**Protein content of human MCF-7 breast cancer cells grown as monolayers in DMEM [1-530 of 4241]**

MCF-7 is an oestrogen-receptor-positive, luminal-type human breast adenocarcinoma cell line. Here the cells were grown as flat two-dimensional monolayers in conventional DMEM, a standard laboratory medium with nutrient levels well above those of human blood, and whole-cell protein was measured by label-free mass spectrometry.

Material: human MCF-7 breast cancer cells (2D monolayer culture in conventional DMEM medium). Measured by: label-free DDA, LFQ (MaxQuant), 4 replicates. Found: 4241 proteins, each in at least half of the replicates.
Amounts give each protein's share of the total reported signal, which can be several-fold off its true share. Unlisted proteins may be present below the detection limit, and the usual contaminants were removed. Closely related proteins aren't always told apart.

| Symbol | Amount (%) | Detected in |
| --- | --- | --- |
| KRT8 | 4.5 | 4/4 |
| KRT18 | 3.6 | 4/4 |
| H2BC15/H2BC5/H2BC4/… | 3.5 | 4/4 |
| H2AC12/H2AC11/H2AC14/… | 3.3 | 4/4 |
| ACTG1 | 2.4 | 4/4 |
| HSPB1 | 1.8 | 4/4 |
| H4c1 | 1.8 | 4/4 |
| KRT19 | 1.7 | 4/4 |
| H3c1 | 1.2 | 4/4 |
| GAPDH | 1.2 | 4/4 |
| EEF1A1/EEF1A1P5 | 0.78 | 4/4 |
| PPIA | 0.78 | 4/4 |
| PRDX2 | 0.65 | 4/4 |
| ALDOA | 0.63 | 4/4 |
| TUBA1B | 0.62 | 4/4 |
| HSP90AB1 | 0.62 | 4/4 |
| MIF | 0.58 | 4/4 |
| RPS27A | 0.57 | 4/4 |
| FASN | 0.55 | 4/4 |
| NPM1 | 0.55 | 4/4 |
| YWHAZ | 0.54 | 4/4 |
| TPI1 | 0.53 | 4/4 |
| Ywhae | 0.51 | 4/4 |
| FBP1 | 0.51 | 4/4 |
| TUBB4B | 0.49 | 4/4 |
| ENO1 | 0.46 | 4/4 |
| G6PD | 0.45 | 4/4 |
| HSPA1A/HSPA1B | 0.43 | 4/4 |
| TUBB8 | 0.41 | 4/4 |
| CFL1 | 0.39 | 4/4 |
| PFN1 | 0.39 | 4/4 |
| H3-7 | 0.38 | 4/4 |
| S100A11 | 0.37 | 4/4 |
| HSPA6/HSPA7 | 0.35 | 4/4 |
| MDH2 | 0.34 | 4/4 |
| EEF1A2 | 0.34 | 4/4 |
| H2BC21/H2BC3/H2BC17/… | 0.34 | 4/4 |
| PKM | 0.34 | 4/4 |
| HMGB1/HMGB1P1 | 0.34 | 4/4 |
| PRDX1 | 0.32 | 4/4 |
| HSPA8 | 0.29 | 4/4 |
| HNRNPA1 | 0.29 | 4/4 |
| GSTM3 | 0.28 | 4/4 |
| TUBB | 0.26 | 4/4 |
| EIF5A/EIF5AL1/EIF5A2 | 0.26 | 4/4 |
| HSP90AA1 | 0.25 | 4/4 |
| H1-4 | 0.24 | 4/4 |
| H1-5 | 0.24 | 4/4 |
| HNRNPA2B1 | 0.24 | 4/4 |
| EEF2 | 0.22 | 4/4 |
| NME2/NME2P1 | 0.22 | 4/4 |
| CALR | 0.21 | 4/4 |
| RAB1B | 0.21 | 4/4 |
| Calm2 | 0.21 | 4/4 |
| SFN | 0.2 | 4/4 |
| FLNA | 0.2 | 4/4 |
| DBI | 0.18 | 4/4 |
| TKT | 0.18 | 4/4 |
| HSPD1 | 0.18 | 4/4 |
| HNRNPF | 0.18 | 4/4 |
| SLC3A2 | 0.17 | 4/4 |
| PGK1 | 0.17 | 4/4 |
| PEBP1 | 0.17 | 4/4 |
| HNRNPA0 | 0.16 | 4/4 |
| RAB6A/RAB6B | 0.16 | 4/4 |
| COMT | 0.16 | 4/4 |
| RPL4 | 0.16 | 4/4 |
| RPLP2 | 0.15 | 4/4 |
| RAN | 0.15 | 4/4 |
| HNRNPC | 0.15 | 4/4 |
| HSP90B1 | 0.14 | 4/4 |
| GAA | 0.14 | 4/4 |
| LDHA | 0.14 | 4/4 |
| CSTB | 0.14 | 4/4 |
| MYL6 | 0.14 | 4/4 |
| Hnrnpk | 0.13 | 4/4 |
| ATP5F1B | 0.13 | 4/4 |
| ARF5 | 0.13 | 4/4 |
| GPI | 0.13 | 4/4 |
| EEF1G | 0.13 | 4/4 |
| HNRNPU | 0.12 | 4/4 |
| HMGN2/HMGN3 | 0.12 | 4/4 |
| KARS1 | 0.12 | 4/4 |
| AHNAK | 0.12 | 4/4 |
| EEF1D | 0.12 | 4/4 |
| REEP5 | 0.12 | 4/4 |
| SET/SETSIP | 0.12 | 4/4 |
| PGAM1 | 0.12 | 4/4 |
| H2AZ2/H2AZ1 | 0.12 | 4/4 |
| NCL | 0.12 | 4/4 |
| CANX | 0.12 | 4/4 |
| DHX9 | 0.12 | 4/4 |
| CRABP2 | 0.11 | 4/4 |
| Arf1 | 0.11 | 4/4 |
| YWHAB | 0.11 | 4/4 |
| BANF1 | 0.11 | 4/4 |
| RPS7 | 0.11 | 4/4 |
| RPS13 | 0.11 | 4/4 |
| RPS2 | 0.11 | 4/4 |
| RPL10A | 0.11 | 4/4 |
| LMNA | 0.11 | 4/4 |
| TXN | 0.11 | 4/4 |
| MMS19 | 0.11 | 4/4 |
| PCBP1 | 0.11 | 4/4 |
| PTMA | 0.11 | 4/4 |
| RPS3A | 0.11 | 4/4 |
| WASHC4 | 0.11 | 4/4 |
| YWHAG | 0.11 | 4/4 |
| RPS20 | 0.11 | 4/4 |
| HNRNPD | 0.11 | 4/4 |
| RPS5 | 0.11 | 4/4 |
| TMSB10 | 0.11 | 4/4 |
| HNRNPA3 | 0.1 | 4/4 |
| EIF4A1 | 0.1 | 4/4 |
| STAG2 | 0.1 | 4/4 |
| NQO1 | 0.1 | 4/4 |
| CKMT1A | 0.1 | 4/4 |
| YWHAQ | 0.099 | 4/4 |
| ATP5F1A | 0.098 | 4/4 |
| HSPA9 | 0.097 | 4/4 |
| LMNB1 | 0.095 | 4/4 |
| CLIC1 | 0.095 | 4/4 |
| H2AX | 0.095 | 4/4 |
| ATP5PF | 0.095 | 4/4 |
| RPS4X | 0.094 | 4/4 |
| ANXA5 | 0.094 | 4/4 |
| TUFM | 0.093 | 4/4 |
| C1QBP | 0.093 | 4/4 |
| RPL7 | 0.091 | 4/4 |
| VDAC1 | 0.09 | 4/4 |
| ACTN4 | 0.09 | 4/4 |
| SUMO2/SUMO4 | 0.09 | 4/4 |
| SOD1 | 0.09 | 4/4 |
| PRDX6 | 0.089 | 4/4 |
| SLC25A3 | 0.089 | 4/4 |
| HMGB2 | 0.089 | 4/4 |
| RPLP1 | 0.089 | 4/4 |
| TRMT112 | 0.088 | 4/4 |
| HSPE1 | 0.088 | 4/4 |
| FUS | 0.088 | 4/4 |
| AHCY | 0.086 | 4/4 |
| RACK1 | 0.086 | 4/4 |
| APRT | 0.085 | 4/4 |
| PDIA3 | 0.085 | 4/4 |
| Rpsa | 0.085 | 4/4 |
| XPO1 | 0.084 | 4/4 |
| IDH2 | 0.084 | 4/4 |
| LGALS1 | 0.084 | 4/4 |
| RPS12 | 0.084 | 4/4 |
| EEF1B2 | 0.083 | 4/4 |
| RPL22 | 0.083 | 4/4 |
| RPL27 | 0.083 | 4/4 |
| PRKCSH | 0.082 | 4/4 |
| PTBP1 | 0.082 | 4/4 |
| ANXA2/ANXA2P2 | 0.082 | 4/4 |
| ACLY | 0.082 | 4/4 |
| RPL12 | 0.081 | 4/4 |
| PPIB | 0.081 | 4/4 |
| BLVRB | 0.081 | 4/4 |
| NME1 | 0.081 | 4/4 |
| KHDRBS1 | 0.08 | 4/4 |
| DDX39B | 0.08 | 4/4 |
| TPM4 | 0.079 | 4/4 |
| PTGES3 | 0.079 | 4/4 |
| RPL11 | 0.079 | 4/4 |
| PRDX3 | 0.079 | 4/4 |
| DYNLL1 | 0.078 | 4/4 |
| P4HB | 0.077 | 4/4 |
| TAGLN2 | 0.077 | 4/4 |
| S100A6 | 0.077 | 4/4 |
| RPS14 | 0.077 | 4/4 |
| TPT1 | 0.077 | 4/4 |
| ACTN1 | 0.075 | 4/4 |
| RPS11 | 0.075 | 4/4 |
| RPL3 | 0.074 | 4/4 |
| RPS3 | 0.074 | 4/4 |
| PHB2 | 0.073 | 4/4 |
| RPS23 | 0.072 | 4/4 |
| RPL8 | 0.072 | 4/4 |
| SRSF3 | 0.072 | 4/4 |
| RPS16 | 0.072 | 4/4 |
| ANXA6 | 0.072 | 4/4 |
| PLEC | 0.072 | 4/4 |
| SLC7A5 | 0.072 | 4/4 |
| CLTC | 0.072 | 4/4 |
| RPS28 | 0.071 | 4/4 |
| RPL18A | 0.071 | 4/4 |
| ANP32A | 0.071 | 4/4 |
| RPL17 | 0.071 | 4/4 |
| FKBP4 | 0.071 | 4/4 |
| GANAB | 0.071 | 4/4 |
| HDGF | 0.07 | 4/4 |
| CBX3 | 0.07 | 4/4 |
| OPA1 | 0.07 | 4/4 |
| RPLP0/RPLP0P6 | 0.07 | 4/4 |
| MACROH2A1 | 0.07 | 4/4 |
| GDI2 | 0.07 | 4/4 |
| RPL5 | 0.07 | 4/4 |
| RPL35A | 0.069 | 4/4 |
| RPL10/RPL10L | 0.069 | 4/4 |
| NUCKS1 | 0.068 | 4/4 |
| RPS17 | 0.067 | 4/4 |
| RPS25 | 0.067 | 4/4 |
| RPL23A | 0.067 | 4/4 |
| TRIM28 | 0.067 | 4/4 |
| PGD | 0.066 | 4/4 |
| XRCC6 | 0.066 | 4/4 |
| HDHD5 | 0.066 | 4/4 |
| RPL30 | 0.065 | 4/4 |
| COX4I1 | 0.065 | 4/4 |
| HINT1 | 0.065 | 4/4 |
| ANP32B | 0.065 | 4/4 |
| HNRNPAB | 0.065 | 4/4 |
| XRCC5 | 0.065 | 4/4 |
| RPL23 | 0.065 | 4/4 |
| DLD | 0.065 | 4/4 |
| SFPQ | 0.065 | 4/4 |
| RPL35 | 0.064 | 4/4 |
| RPL14 | 0.064 | 4/4 |
| PARK7 | 0.064 | 4/4 |
| PCBP2 | 0.063 | 4/4 |
| HNRNPH1 | 0.063 | 4/4 |
| PKP3 | 0.063 | 4/4 |
| SYNCRIP | 0.063 | 4/4 |
| NUTF2 | 0.063 | 4/4 |
| S100A13 | 0.063 | 4/4 |
| HSP90AB2P | 0.063 | 3/4 |
| ARHGDIA | 0.062 | 4/4 |
| HNRNPR | 0.062 | 4/4 |
| RPL7A | 0.062 | 4/4 |
| DSTN | 0.062 | 4/4 |
| RPS9 | 0.062 | 4/4 |
| HSPA5 | 0.062 | 4/4 |
| VCP | 0.061 | 4/4 |
| RPS19 | 0.061 | 4/4 |
| erh | 0.061 | 4/4 |
| ESD | 0.061 | 4/4 |
| PRDX5 | 0.061 | 4/4 |
| PPP2R1A | 0.06 | 4/4 |
| HNRNPL | 0.06 | 4/4 |
| ETFA | 0.06 | 4/4 |
| RANBP1 | 0.06 | 4/4 |
| SNRPD2 | 0.06 | 4/4 |
| RPS6 | 0.06 | 4/4 |
| ATIC | 0.059 | 4/4 |
| SUB1 | 0.059 | 4/4 |
| HNRNPM | 0.059 | 4/4 |
| VDAC2 | 0.059 | 4/4 |
| ALDOC | 0.059 | 4/4 |
| HNRNPH3 | 0.059 | 4/4 |
| CAND1 | 0.059 | 4/4 |
| ECHS1 | 0.058 | 4/4 |
| RPL21 | 0.058 | 4/4 |
| RPL27A | 0.058 | 4/4 |
| RPL6 | 0.057 | 4/4 |
| SERBP1 | 0.057 | 4/4 |
| MATR3 | 0.057 | 4/4 |
| RPL24 | 0.057 | 4/4 |
| RPS10 | 0.057 | 4/4 |
| RPL13 | 0.056 | 4/4 |
| TPM3 | 0.056 | 4/4 |
| PPP1CA | 0.056 | 4/4 |
| SRSF7 | 0.056 | 4/4 |
| PABPC1 | 0.056 | 4/4 |
| RPL26 | 0.056 | 4/4 |
| PCNA | 0.056 | 4/4 |
| RPL31 | 0.056 | 4/4 |
| IPO4 | 0.056 | 4/4 |
| RBMX | 0.055 | 4/4 |
| SNRPD3 | 0.055 | 4/4 |
| MTHFD1 | 0.055 | 4/4 |
| S100A16 | 0.055 | 4/4 |
| GLO1 | 0.055 | 4/4 |
| RPS26 | 0.054 | 4/4 |
| CTSD | 0.054 | 4/4 |
| rps15a | 0.054 | 4/4 |
| CCT4 | 0.054 | 4/4 |
| UBA1 | 0.054 | 4/4 |
| SERPINH1 | 0.054 | 4/4 |
| CYCS | 0.054 | 4/4 |
| RPS8 | 0.054 | 4/4 |
| UBE2L3 | 0.053 | 4/4 |
| ATOX1 | 0.053 | 4/4 |
| ILF2 | 0.053 | 4/4 |
| DSP | 0.053 | 4/4 |
| HARS1 | 0.053 | 4/4 |
| CCT2 | 0.053 | 4/4 |
| GET3 | 0.052 | 4/4 |
| CRIP2 | 0.052 | 4/4 |
| NAP1L1 | 0.052 | 4/4 |
| TMPO | 0.052 | 4/4 |
| RPS27 | 0.051 | 4/4 |
| SRSF2 | 0.051 | 4/4 |
| MYH9 | 0.051 | 4/4 |
| UQCRC2 | 0.051 | 4/4 |
| MDH1 | 0.05 | 4/4 |
| STIP1 | 0.05 | 4/4 |
| PHB1 | 0.05 | 4/4 |
| RPS18 | 0.05 | 4/4 |
| RPS27L | 0.05 | 4/4 |
| NUBP2 | 0.049 | 4/4 |
| RPL13A | 0.049 | 4/4 |
| CCT8 | 0.049 | 4/4 |
| CPNE3 | 0.049 | 4/4 |
| ANXA4 | 0.049 | 4/4 |
| CS | 0.048 | 4/4 |
| BCAP31 | 0.048 | 4/4 |
| SELENBP1 | 0.048 | 4/4 |
| FIS1 | 0.048 | 4/4 |
| TMSB4X | 0.047 | 4/4 |
| SLC16A1 | 0.047 | 3/4 |
| NAMPT | 0.047 | 4/4 |
| RNH1 | 0.047 | 4/4 |
| ALYREF | 0.047 | 4/4 |
| KPNB1 | 0.047 | 4/4 |
| TALDO1 | 0.047 | 4/4 |
| CDC37 | 0.047 | 4/4 |
| CDC5L | 0.047 | 4/4 |
| PSMA5 | 0.047 | 4/4 |
| RPL36AL/RPL36A | 0.046 | 4/4 |
| SNRPG/SNRPGP15 | 0.046 | 4/4 |
| CD9 | 0.046 | 4/4 |
| RPS29 | 0.046 | 4/4 |
| CCT3 | 0.046 | 4/4 |
| SNRPD1 | 0.046 | 4/4 |
| RTN3 | 0.046 | 4/4 |
| RPS21 | 0.046 | 4/4 |
| INTS7 | 0.046 | 3/4 |
| SRSF1 | 0.045 | 4/4 |
| TUBA1C | 0.045 | 4/4 |
| RPL18 | 0.045 | 4/4 |
| TCAF1 | 0.045 | 4/4 |
| Gnb2 | 0.045 | 4/4 |
| HSD17B4 | 0.045 | 4/4 |
| S100A10 | 0.044 | 4/4 |
| GRN | 0.044 | 4/4 |
| CORO1B | 0.044 | 4/4 |
| SNRPE | 0.044 | 4/4 |
| FKBP3 | 0.044 | 4/4 |
| CCT5 | 0.044 | 4/4 |
| RAP1B | 0.043 | 4/4 |
| STMN1 | 0.043 | 4/4 |
| SSB | 0.043 | 4/4 |
| CDC42 | 0.043 | 4/4 |
| RPL19 | 0.043 | 4/4 |
| PA2G4 | 0.043 | 4/4 |
| TMED2 | 0.042 | 4/4 |
| YWHAH | 0.042 | 4/4 |
| SEC22B | 0.042 | 4/4 |
| ARMT1 | 0.042 | 4/4 |
| SRPK1 | 0.042 | 4/4 |
| CSRP1 | 0.042 | 4/4 |
| RPL37A | 0.042 | 4/4 |
| EPPK1 | 0.042 | 4/4 |
| HACD3 | 0.042 | 4/4 |
| RPS15 | 0.042 | 4/4 |
| RPL15 | 0.042 | 4/4 |
| Snrpn | 0.041 | 4/4 |
| LAP3 | 0.041 | 4/4 |
| HSPA4 | 0.041 | 4/4 |
| Ube2n | 0.041 | 4/4 |
| STARD10 | 0.04 | 4/4 |
| PSMA6 | 0.04 | 4/4 |
| ADH5 | 0.04 | 4/4 |
| CAPN1 | 0.04 | 4/4 |
| HMGB3 | 0.04 | 4/4 |
| PDIA4 | 0.04 | 4/4 |
| FLNB | 0.039 | 4/4 |
| RAB5A | 0.039 | 4/4 |
| EZR | 0.039 | 4/4 |
| SCD | 0.039 | 4/4 |
| WDR1 | 0.039 | 4/4 |
| DDX17 | 0.039 | 4/4 |
| PAICS | 0.039 | 4/4 |
| HADHA | 0.039 | 4/4 |
| ERP29 | 0.039 | 4/4 |
| OS9 | 0.039 | 4/4 |
| CCT6A | 0.039 | 4/4 |
| UQCRH | 0.039 | 4/4 |
| TUBA1A | 0.039 | 4/4 |
| RBBP7 | 0.039 | 4/4 |
| CAPZA1 | 0.039 | 4/4 |
| EIF4H | 0.038 | 4/4 |
| YBX1 | 0.038 | 4/4 |
| CCT7 | 0.038 | 4/4 |
| GALE | 0.038 | 4/4 |
| ENSA | 0.038 | 4/4 |
| UQCRC1 | 0.038 | 4/4 |
| RPL36 | 0.038 | 4/4 |
| NONO | 0.038 | 4/4 |
| NHERF1 | 0.038 | 4/4 |
| ALDH7A1 | 0.038 | 4/4 |
| PSMA1 | 0.038 | 4/4 |
| RDH14 | 0.038 | 4/4 |
| COX6B1 | 0.037 | 4/4 |
| TMED10 | 0.037 | 4/4 |
| U2af2 | 0.037 | 4/4 |
| LRRC59 | 0.037 | 4/4 |
| ARPC3 | 0.037 | 4/4 |
| CACYBP | 0.037 | 4/4 |
| HNRNPH2 | 0.037 | 4/4 |
| MTPN | 0.036 | 4/4 |
| CXXC1 | 0.036 | 4/4 |
| RPL9 | 0.036 | 4/4 |
| ETFB | 0.036 | 4/4 |
| NACA | 0.036 | 4/4 |
| GLUD1 | 0.035 | 4/4 |
| TMEM205 | 0.035 | 4/4 |
| CAPZB | 0.035 | 4/4 |
| BOLA2 | 0.035 | 4/4 |
| FKBP1A | 0.035 | 4/4 |
| RBBP4 | 0.035 | 4/4 |
| DNPEP | 0.035 | 4/4 |
| PAK2 | 0.035 | 4/4 |
| PSME1 | 0.035 | 4/4 |
| SSBP1 | 0.035 | 4/4 |
| RPL32 | 0.035 | 4/4 |
| CCS | 0.035 | 4/4 |
| RAB11B | 0.034 | 4/4 |
| OTUB1 | 0.034 | 4/4 |
| NPEPPS | 0.034 | 4/4 |
| TXNDC17 | 0.034 | 4/4 |
| VAPA | 0.034 | 4/4 |
| RPL28 | 0.034 | 4/4 |
| SARS1 | 0.034 | 4/4 |
| HSF1 | 0.034 | 4/4 |
| ELOC | 0.034 | 4/4 |
| ATP1A1 | 0.034 | 4/4 |
| FTO | 0.034 | 4/4 |
| SLC25A1 | 0.034 | 4/4 |
| PPA1 | 0.034 | 4/4 |
| MGST1 | 0.034 | 3/4 |
| GSR | 0.034 | 4/4 |
| RPL29 | 0.034 | 4/4 |
| DNPH1 | 0.034 | 4/4 |
| Prmt1 | 0.033 | 4/4 |
| TXNL1 | 0.033 | 4/4 |
| GNPNAT1 | 0.033 | 4/4 |
| APMAP | 0.033 | 4/4 |
| PDCD6 | 0.033 | 4/4 |
| SNRPA | 0.033 | 4/4 |
| EIF4A3 | 0.032 | 4/4 |
| PPP1CC | 0.032 | 4/4 |
| RPN2 | 0.032 | 4/4 |
| GOT2 | 0.032 | 4/4 |
| HNRNPUL1 | 0.032 | 4/4 |
| MRTO4 | 0.032 | 4/4 |
| CYB5B | 0.032 | 4/4 |
| ILF3 | 0.032 | 4/4 |
| PAFAH1B3 | 0.032 | 4/4 |
| HNRNPUL2 | 0.032 | 4/4 |
| COX5B | 0.032 | 4/4 |
| NDRG1 | 0.031 | 4/4 |
| RAD23A | 0.031 | 4/4 |
| PRPF8 | 0.031 | 4/4 |
| HADH | 0.031 | 4/4 |
| PSMD1 | 0.031 | 4/4 |
| PRPF19 | 0.031 | 4/4 |
| PRDX4 | 0.031 | 4/4 |
| RPL34 | 0.031 | 4/4 |
| PPT1 | 0.031 | 4/4 |
| COX5A | 0.031 | 4/4 |
| AARS1 | 0.031 | 4/4 |
| UQCR10 | 0.031 | 4/4 |
| PFKL | 0.031 | 4/4 |
| CERS2 | 0.031 | 4/4 |
| RAB7A | 0.031 | 4/4 |
| DCXR | 0.031 | 4/4 |
| RPL38 | 0.031 | 4/4 |
| EPCAM | 0.031 | 4/4 |
| ATP5PO | 0.03 | 4/4 |
| SLC1A5 | 0.03 | 4/4 |
| RER1 | 0.03 | 4/4 |
| CYC1 | 0.03 | 4/4 |
| FDPS | 0.03 | 4/4 |
| DARS1 | 0.03 | 4/4 |
| DDT/DDTL | 0.03 | 4/4 |
| GCN1 | 0.03 | 4/4 |
| CTTN | 0.03 | 4/4 |
| PHGDH | 0.03 | 4/4 |
| COX6C | 0.03 | 4/4 |
| ST13/ST13P5/ST13P4 | 0.03 | 4/4 |
| PSMA2 | 0.03 | 4/4 |
| UBE2D3/UBE2D2 | 0.03 | 4/4 |
| ACAA2 | 0.03 | 4/4 |
| SDAD1 | 0.03 | 4/4 |
| ACTR2 | 0.029 | 4/4 |
| APEX1 | 0.029 | 4/4 |
| RNF13 | 0.029 | 4/4 |
| IPO5 | 0.029 | 4/4 |
| SRSF6 | 0.029 | 4/4 |
| ATP5PD | 0.029 | 4/4 |
| RAB14 | 0.029 | 4/4 |
| IMPDH2 | 0.029 | 4/4 |
| NANS | 0.029 | 4/4 |
| UBE2V1 | 0.029 | 4/4 |
| CBR1 | 0.029 | 4/4 |
| CALU | 0.029 | 4/4 |
| ISOC2 | 0.029 | 4/4 |
| SERPINB6 | 0.029 | 4/4 |
| ANP32E | 0.029 | 4/4 |
| ECH1 | 0.029 | 4/4 |
| IMMT | 0.028 | 4/4 |
| PSMD11 | 0.028 | 4/4 |
| RPN1 | 0.028 | 4/4 |
| TCP1 | 0.028 | 4/4 |
| ISOC1 | 0.028 | 4/4 |
| SRP9 | 0.028 | 4/4 |
| PPP2CA | 0.028 | 4/4 |
| CTNNA1 | 0.028 | 4/4 |
| IDH1 | 0.028 | 4/4 |
| MTCH2 | 0.028 | 4/4 |
| RPS24 | 0.028 | 4/4 |
| DDX5 | 0.028 | 4/4 |
| ACO2 | 0.028 | 4/4 |
| PTPRF | 0.028 | 4/4 |
| BAG3 | 0.028 | 4/4 |
| ATP5F1C | 0.028 | 4/4 |
| FAU | 0.028 | 4/4 |
| NARS1 | 0.028 | 4/4 |
| SFXN1 | 0.028 | 4/4 |
| GATD3 | 0.027 | 4/4 |
| DDB1 | 0.027 | 4/4 |
| AKAP1 | 0.027 | 2/4 |
| CAP1 | 0.027 | 4/4 |
| RUVBL1 | 0.027 | 4/4 |
| G3BP1 | 0.027 | 4/4 |
| MAT2A | 0.027 | 4/4 |
| FLOT1 | 0.027 | 4/4 |
| PDIA6 | 0.027 | 4/4 |

Keratins 8, 18 and 19 rank near the top, as expected for a luminal epithelial line, alongside core histones, actin, GAPDH and other glycolytic enzymes. Fructose-1,6-bisphosphatase 1 and glutathione S-transferase Mu 3 are also among the more abundant proteins.